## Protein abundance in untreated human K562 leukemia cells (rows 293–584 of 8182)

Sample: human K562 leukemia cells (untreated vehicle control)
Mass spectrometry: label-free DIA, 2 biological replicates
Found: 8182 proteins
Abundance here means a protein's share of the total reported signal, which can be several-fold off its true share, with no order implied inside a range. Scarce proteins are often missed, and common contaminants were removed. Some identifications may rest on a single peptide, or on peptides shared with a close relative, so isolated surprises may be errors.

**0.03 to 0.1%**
AARS1
ACAD9
ACO2
ACSL4
ADAR
ADH5
ADSS2
AHSA1
AIFM1
ALYREF
ANP32E
ANXA5
ANXA6
AP2A1
APEH
ARCN1
ARHGAP5
ASCC1
ATP1A1
ATP1B3
ATP5F1A
ATP6V1A
BCLAF1
BICD2
BID
BLMH
BSG
BUB1B
CAPRIN1
CAPZB
CARHSP1
CARM1
CCT6A
CCT6B
CD2AP
CD59
CDAN1
CDC37
CENPU
CEP250
CERS2
CHCHD3
CHORDC1
CHST11
CLCN7
CLINT1
CLNS1A
CLTA
CNDP2
COPA
COPG1
CSNK2B
CUL4A
CYB5B
DAXX
DDOST
DDX1
DDX3X
DEF6
DHX15
DIABLO
DIAPH1
DLD
DNMT1
DNPH1
DUSP12
EDC4
EHMT1
EIF1AX
EIF2S1
EIF2S2
EIF3B
EIF3C
EIF3D
EIF3H
EIF3I
EIF3J
EIF4A2
EIF4A3
EIF4B
EIF4H
ELAVL1
EP400
ERCC6L
ESD
ETF1
EWSR1
EXOC2
FEN1
FH
FKBP3
FN3K
FUBP1
FUS
GAPVD1
GART
GIPC3
GMPS
GSR
GSS
GSTO1
H1-4
H2BC12/H2BC12L/H2BC5/…
HADHA
HDAC2
HERC4
HMGCS1
HSPA4L
HSPE1
HYOU1
IARS1
IDH1
IFT52
IGF2R
IMMT
IPO5
IPO7
JPT1
KARS1
KEAP1
KHSRP
KPNA2
KRIT1
LAP3
LARS1
LASP1
LIMA1
LMAN1
LMAN2
LMNA
LMNB1
MAP4
MAPK1
MAPRE1
MAPRE3
MCFD2
MDH1
MIPEP
MPZL1
MSH2
MTDH
MTHFD1
MYDGF
MYH10
MYL9
NAA15
NACC2
NAMPT
NANS
NARS1
NCAPD2
NFKB2
NIBAN2
NOL12
NRDC
NUP133
NXF1
OAT
P4HA2
PARN
PASK
PCBP2
PCK2
PCM1
PDCD5
PDHX
PEBP1
PFN1
PGAM1
PLIN3
POLD1
POLR3D
PPID
PPP2CB
PPP6R3
PRDX2
PRKCB
PRMT5
PRPF19
PRPF8
PSAP
PSMA1
PSMA3
PSMA4
PSMD2
PSMD3
PSMD7
PUF60
PYGB
RALY
RANBP9
RARS1
RBBP4
RBBP7
RBM8A
RCC2
REL
RHOA
RNF213
RPL10
RPL13
RPL15
RPL23
RPL24
RPL26
RPL3
RPL7A
RPS10
RPS12
RPS18
RPS19
RPS25
RPS27
RPS4X
RPS8
RTCB
RTF1
RUVBL1
RUVBL2
SAMSN1
SARS1
SBNO1
SDF2L1
SDHA
SEC31A
SERPINB6
SETD1A
SF3B2
SF3B3
SGTA
SH3GL1
SLC1A5
SLC3A2
SMARCA4
SMARCC2
SNAP29
SNRNP70
SP140L
SRSF2
SSR1
STAM2
STK26
STRAP
TALDO1
TARDBP
TBC1D7
TBCB
TBL2
TBL3
TCP1
TIMM44
TLN1
TMED10
TMPO
TOP1
TOP2A
TOP2B
TPP1
TPT1
TRIM24
TRIM28
U2AF1
U2AF2
UBAC1
UBE2D3/UBE2D2
UBE2V1
USP14
VARS1
VBP1
VCL
VDAC3
VPS35
VPS4B
WDR1
XAB2
XPO1
ZNF512

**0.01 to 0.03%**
COPB1
COPG2
DDX39A
HPRT1
NOP2
NSUN2
PDAP1
PIGT
PPP1R18
PSMA7
PSMB6
PSMC3
RPS14
RRBP1
TOMM40